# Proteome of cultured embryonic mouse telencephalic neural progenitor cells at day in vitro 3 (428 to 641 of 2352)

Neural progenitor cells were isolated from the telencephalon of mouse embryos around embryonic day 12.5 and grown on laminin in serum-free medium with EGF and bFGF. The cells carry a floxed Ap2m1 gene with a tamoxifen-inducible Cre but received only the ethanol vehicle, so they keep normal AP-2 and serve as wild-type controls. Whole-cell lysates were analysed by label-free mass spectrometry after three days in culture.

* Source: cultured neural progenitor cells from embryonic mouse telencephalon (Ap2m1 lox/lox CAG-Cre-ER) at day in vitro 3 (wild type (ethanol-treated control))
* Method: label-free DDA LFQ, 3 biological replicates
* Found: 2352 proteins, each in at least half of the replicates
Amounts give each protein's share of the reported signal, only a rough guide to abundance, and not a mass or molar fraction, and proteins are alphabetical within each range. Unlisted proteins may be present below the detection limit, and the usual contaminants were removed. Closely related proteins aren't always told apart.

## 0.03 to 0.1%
Aacs (Acetoacetyl-CoA synthetase); Abce1 (ATP-binding cassette sub-family E member 1); Aco1 (Cytoplasmic aconitate hydratase); Acot1 (Acyl-coenzyme A thioesterase 1); Actr1a (Alpha-centractin); Add1 (Alpha-adducin); Adsl (Adenylosuccinate lyase); Aimp1 (Aminoacyl tRNA synthase complex-interacting multifunctional protein 1); Akr1a1 (Aldo-keto reductase family 1 member A1).
Anp32b (Acidic leucine-rich nuclear phosphoprotein 32 family member B); Ap2a1 (AP-2 complex subunit alpha-1); Ap2a2 (AP-2 complex subunit alpha-2); Apex1 (DNA repair nuclease/redox regulator APEX1); Arf4 (ADP-ribosylation factor 4); Arl3 (ADP-ribosylation factor-like protein 3); Arpc4 (Actin-related protein 2/3 complex subunit 4); Atox1 (Copper transport protein ATOX1); Atp6v1b2 (V-type proton ATPase subunit B, brain isoform).
Atxn10 (Ataxin-10); Bclaf1 (Bcl-2-associated transcription factor 1); Cacybp (Calcyclin-binding protein); Calm3/Calm2/Calm1 (Calmodulin-3); Camk2b (Calcium/calmodulin-dependent protein kinase type II subunit beta); Cbx1 (Chromobox protein homolog 1); Cbx5 (Chromobox protein homolog 5); Ccar2 (Cell cycle and apoptosis regulator protein 2); Celf2 (CUGBP Elav-like family member 2).
Cep170 (Centrosomal protein of 170 kDa); Chd4 (Chromodomain-helicase-DNA-binding protein 4); Clic1 (Chloride intracellular channel protein 1); Clta (Clathrin light chain A); Cmpk1 (UMP-CMP kinase); Cnn3 (Calponin-3); Cops4 (COP9 signalosome complex subunit 4); Cotl1 (Coactosin-like protein); Csde1 (Cold shock domain-containing protein E1).
Csnk2a1 (Casein kinase II subunit alpha); Csrp1 (Cysteine and glycine-rich protein 1); Ctbp1 (C-terminal-binding protein 1); Ctps1 (CTP synthase 1); Cycs (Cytochrome c, somatic); Dclk1 (Serine/threonine-protein kinase DCLK1); Dctn1 (Dynactin subunit 1); Dcx (Neuronal migration protein doublecortin); Ddah1 (N(G),N(G)-dimethylarginine dimethylaminohydrolase 1).
Ddah2 (Putative hydrolase DDAH2); Ddx6 (Probable ATP-dependent RNA helicase DDX6); Dnm1l (Dynamin-1-like protein); Dnpep (Aspartyl aminopeptidase); Dstn (Destrin); Dync1i2 (Cytoplasmic dynein 1 intermediate chain 2); Dync1li1 (Cytoplasmic dynein 1 light intermediate chain 1); Eif3d (Eukaryotic translation initiation factor 3 subunit D); Eif3f (Eukaryotic translation initiation factor 3 subunit F).
Eif3h (Eukaryotic translation initiation factor 3 subunit H); Eif3i (Eukaryotic translation initiation factor 3 subunit I); Eif3m (Eukaryotic translation initiation factor 3 subunit M); Eif4e (Eukaryotic translation initiation factor 4E); Eloc (Elongin-C); Etf1 (Eukaryotic peptide chain release factor subunit 1); Fbl (rRNA 2'-O-methyltransferase fibrillarin); Fkbp1a (Peptidyl-prolyl cis-trans isomerase FKBP1A); Flnc (Filamin-C).
G3bp2 (Ras GTPase-activating protein-binding protein 2); Gart (Trifunctional purine biosynthetic protein adenosine-3); Gcn1 (Stalled ribosome sensor GCN1); Gnb1 (Guanine nucleotide-binding protein G(I)/G(S)/G(T) subunit beta-1); Got1 (Aspartate aminotransferase, cytoplasmic); Gsn (Gelsolin); Gspt1/Gspt2 (Eukaryotic peptide chain release factor GTP-binding subunit ERF3A); Gstm5 (Glutathione S-transferase Mu 5); H2az2/H2az1 (Histone H2A.V).
Hcfc1 (Host cell factor 1); Hdgf (Hepatoma-derived growth factor); Hnrnpul2 (Heterogeneous nuclear ribonucleoprotein U-like protein 2); Hsd17b4 (Peroxisomal multifunctional enzyme type 2); Huwe1 (E3 ubiquitin-protein ligase HUWE1); Jpt1 (Jupiter microtubule associated homolog 1); Kars1 (Lysine--tRNA ligase); Kctd12 (BTB/POZ domain-containing protein KCTD12); Lama1 (Laminin subunit alpha-1).
Lamb1 (Laminin subunit beta-1); Lars1 (Leucine--tRNA ligase, cytoplasmic); Luc7l2 (Putative RNA-binding protein Luc7-like 2); Luc7l3 (Luc7-like protein 3); Magohb/Magoh (Protein mago nashi homolog 2); Mars1 (Methionine--tRNA ligase, cytoplasmic); Mcm2 (DNA replication licensing factor MCM2); Mcm4 (DNA replication licensing factor MCM4); Mcm5 (DNA replication licensing factor MCM5).
Nans (N-acetylneuraminate-9-phosphate synthase); Nars1 (Asparagine--tRNA ligase, cytoplasmic); Nudc (Nuclear migration protein nudC); Nudt21 (Cleavage and polyadenylation specificity factor subunit 5); Nutf2 (Nuclear transport factor 2); Ola1 (Obg-like ATPase 1); Pafah1b1 (Platelet-activating factor acetylhydrolase IB subunit beta); Pafah1b2 (Platelet-activating factor acetylhydrolase IB subunit alpha2); Pak2 (Serine/threonine-protein kinase PAK 2).
Park7 (Parkinson disease protein 7 homolog); Pcnp (PEST proteolytic signal-containing nuclear protein); Pds5a (Sister chromatid cohesion protein PDS5 homolog A); Pfas (Phosphoribosylformylglycinamidine synthase); Pfkl (ATP-dependent 6-phosphofructokinase, liver type); Pfkm (ATP-dependent 6-phosphofructokinase, muscle type); Ppa1 (Inorganic pyrophosphatase); Ppid (Peptidyl-prolyl cis-trans isomerase D); Prps1 (Ribose-phosphate pyrophosphokinase 1).
Psmb2 (Proteasome subunit beta type-2); Psmb3 (Proteasome subunit beta type-3); Psmb4 (Proteasome subunit beta type-4); Psmb6 (Proteasome subunit beta type-6); Psmb7 (Proteasome subunit beta type-7); Psmc1 (26S proteasome regulatory subunit 4); Psmc3 (26S proteasome regulatory subunit 6A); Psmd12 (26S proteasome non-ATPase regulatory subunit 12); Psmd14 (26S proteasome non-ATPase regulatory subunit 14).
Psmd7 (26S proteasome non-ATPase regulatory subunit 7); Psme1 (Proteasome activator complex subunit 1); Ptbp2 (Polypyrimidine tract-binding protein 2); Ptn (Pleiotrophin); Rad23b (UV excision repair protein RAD23 homolog B); Ranbp2 (E3 SUMO-protein ligase RanBP2); Rangap1 (Ran GTPase-activating protein 1); Rars1 (Arginine--tRNA ligase, cytoplasmic); Rbm8a (RNA-binding protein 8A).
Rcn1 (Reticulocalbin-1); Rhoa/Rhoc (Transforming protein RhoA); Rpl27a (Large ribosomal subunit protein uL15); Rpl32 (Large ribosomal subunit protein eL32); Rpl36a (Large ribosomal subunit protein eL42); Rps15 (Small ribosomal subunit protein uS19); Rps24 (Small ribosomal subunit protein eS24); Rps25 (Small ribosomal subunit protein eS25); Rps28 (Small ribosomal subunit protein eS28).
Rrm1 (Ribonucleoside-diphosphate reductase large subunit); Ruvbl1 (RuvB-like 1); Safb (Scaffold attachment factor B1); Sf1 (Splicing factor 1); Sf3a1 (Splicing factor 3A subunit 1); Sgta (Small glutamine-rich tetratricopeptide repeat-containing protein alpha); Skp1 (S-phase kinase-associated protein 1); Smarcc1 (SWI/SNF complex subunit SMARCC1); Smarcc2 (SWI/SNF complex subunit SMARCC2).
Snrnp70 (U1 small nuclear ribonucleoprotein 70 kDa); Snrpd1 (Small nuclear ribonucleoprotein Sm D1); Srm (Spermidine synthase); Srrt (Serrate RNA effector molecule homolog); Srsf2 (Serine/arginine-rich splicing factor 2); Srsf6 (Serine/arginine-rich splicing factor 6); Supt16h (FACT complex subunit SPT16); Tars1 (Threonine--tRNA ligase 1, cytoplasmic); Tbca (Tubulin-specific chaperone A).
Tgm2 (Protein-glutamine gamma-glutamyltransferase 2); Tnpo1 (Transportin-1); Tpp2 (Tripeptidyl-peptidase 2); Tra2b (Transformer-2 protein homolog beta); Txndc5 (Thioredoxin domain-containing protein 5); Txnl1 (Thioredoxin-like protein 1); Txnrd1 (Thioredoxin reductase 1, cytoplasmic); Ube2v1 (Ubiquitin-conjugating enzyme E2 variant 1); Upf1 (Regulator of nonsense transcripts 1).
Uso1 (General vesicular transport factor p115); Zyx (Zyxin).

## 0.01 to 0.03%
Acaca (Acetyl-CoA carboxylase 1); Acin1 (Apoptotic chromatin condensation inducer in the nucleus); Adprh (ADP-ribosylhydrolase ARH1); Ahcyl1 (S-adenosylhomocysteine hydrolase-like protein 1); Anp32e (Acidic leucine-rich nuclear phosphoprotein 32 family member E); Arpc1a (Actin-related protein 2/3 complex subunit 1A); Bzw1 (eIF5-mimic protein 2); Cdc42 (Cell division control protein 42 homolog); Cdk1 (Cyclin-dependent kinase 1); Chmp4b (Charged multivesicular body protein 4b); Cope (Coatomer subunit epsilon); Dazap1 (DAZ-associated protein 1); Dynll2 (Dynein light chain 2, cytoplasmic); Eif2s2 (Eukaryotic translation initiation factor 2 subunit 2); Eif3e (Eukaryotic translation initiation factor 3 subunit E); Eif5 (Eukaryotic translation initiation factor 5); G6pdx (Glucose-6-phosphate 1-dehydrogenase X); Got2 (Aspartate aminotransferase, mitochondrial).
Gtf2i (General transcription factor II-I); Igf2bp3 (Insulin-like growth factor 2 mRNA-binding protein 3); Macf1 (Microtubule-actin cross-linking factor 1, isoforms 1/2/3/4); Msi1 (RNA-binding protein Musashi homolog 1); Mtpn (Myotrophin); Myo5a (Unconventional myosin-Va); Parp1 (Poly [ADP-ribose] polymerase 1); Phpt1 (14 kDa phosphohistidine phosphatase); Ppp2r2a (Serine/threonine-protein phosphatase 2A 55 kDa regulatory subunit B alpha isoform); Psip1 (PC4 and SFRS1-interacting protein); Psmd4 (26S proteasome non-ATPase regulatory subunit 4); Pspc1 (Paraspeckle component 1); Qars1 (Glutamine--tRNA ligase); Qdpr (Dihydropteridine reductase); Qki (KH domain-containing RNA-binding protein QKI); Rcn3 (Reticulocalbin-3); Rdx (Radixin); Rpl29 (Large ribosomal subunit protein eL29).
Rplp1 (Large ribosomal subunit protein P1); Rtn1 (Reticulon-1); S100a11 (Protein S100-A11); Sars1 (Serine--tRNA ligase, cytoplasmic); Sh3bgrl (Adapter Sh3bgrl); Smc2 (Structural maintenance of chromosomes protein 2); Snrpb/Snrpn (Small nuclear ribonucleoprotein-associated protein B); Snrpf (Small nuclear ribonucleoprotein F); Srrm2 (Serine/arginine repetitive matrix protein 2); Tagln (Transgelin); Tp53bp1 (TP53-binding protein 1); Tubb6 (Tubulin beta-6 chain); U2af2 (Splicing factor U2AF 65 kDa subunit); Wars1 (Tryptophan--tRNA ligase, cytoplasmic).